== Saccharomyces cerevisiae VPS64 – Vacuolar protein sorting-associated protein 64 ==

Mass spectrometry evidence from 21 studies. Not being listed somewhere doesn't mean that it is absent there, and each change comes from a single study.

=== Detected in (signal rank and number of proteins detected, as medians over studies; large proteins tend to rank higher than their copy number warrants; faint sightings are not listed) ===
* cultured cells  no. 2200 of 3900 (13 studies, middle half 1900 to 2600)

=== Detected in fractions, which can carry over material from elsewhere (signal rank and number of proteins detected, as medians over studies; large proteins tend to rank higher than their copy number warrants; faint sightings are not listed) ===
* cultured cells, ER membranes, Rtn1 immunoisolation  no. 240 of 1600 (1 study)
* cultured cells, ER membranes, Elo3 immunoisolation  no. 450 of 2100 (1 study)
* cultured cells, carbonate-washed membranes  no. 760 of 2900 (1 study)

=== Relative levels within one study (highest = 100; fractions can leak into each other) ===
* fractions of cultured cells: ER membranes, Rtn1 immunoisolation 100, carbonate-washed membranes 21, crude membranes 12, whole 7

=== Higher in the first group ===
* tunicamycin (4 h) vs untreated, in wild-type Saccharomyces cerevisiae cells grown in SCD medium: 2.8-fold (n=4)
* nitrogen limitation (C/N 30) vs carbon limitation, in Saccharomyces cerevisiae chemostat cultures at dilution rate 0.2 per hour: 1.8-fold (n=2)
* nitrogen limitation (C/N 50) vs carbon limitation, in Saccharomyces cerevisiae chemostat cultures at dilution rate 0.2 per hour: 2.2-fold (n=2)
* nitrogen limitation (C/N 115) vs carbon limitation, in Saccharomyces cerevisiae chemostat cultures at dilution rate 0.2 per hour: 2.3-fold (n=2)
* 2 ug/ml tunicamycin (3 h) vs untreated, in whole-cell homogenate of Saccharomyces cerevisiae (strain SSY122) cells grown in SCD medium: 1.8-fold (n=3)
* oleate vs glucose as carbon source, in whole cells of Saccharomyces cerevisiae strain BY4741: 2-fold (n=4)

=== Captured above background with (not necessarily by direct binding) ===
* HA-PUB1 WT pull-down vs background control pull-down, in anti-HA pull-downs from Saccharomyces cerevisiae cell lysates: 6.7-fold (n=5)
* DestniID-Odc1 proximity labeling vs empty-vector control, in streptavidin pull-downs of desthiobiotin-labeled proteins from Saccharomyces cerevisiae cells: quantified only in DestniID-Odc1 (n=3)

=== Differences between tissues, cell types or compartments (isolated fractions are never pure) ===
* Elo3-isolated ER membranes vs whole cell lysate, in Saccharomyces cerevisiae cells expressing Elo3 bait grown in SCD complete medium: 8.8-fold higher (n=3)
* Rtn1-isolated ER membranes vs whole cell lysate, in Saccharomyces cerevisiae cells expressing Rtn1 bait grown in SCD complete medium: 8.8-fold higher (n=3)

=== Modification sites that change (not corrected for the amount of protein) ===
* S144 phosphorylation (Q03944): nitrogen starvation vs exponential growth, wild type, in Saccharomyces cerevisiae wild-type cells grown in synthetic dextrose complete medium: 1.6-fold lower (n=6)
* S36 phosphorylation (Q03944): rapamycin for 1 h vs untreated, in npr1 deletion cells, in Saccharomyces cerevisiae cells grown in synthetic dextrose complete medium: 1.9-fold lower (n=3)
* S36 phosphorylation (Q03944): nocodazole mitotic arrest (90 min) vs early S-phase (30 min) after release from G1, in W303 Saccharomyces cerevisiae cells synchronized in G1 with alpha factor and released: 1.4-fold higher (n=3)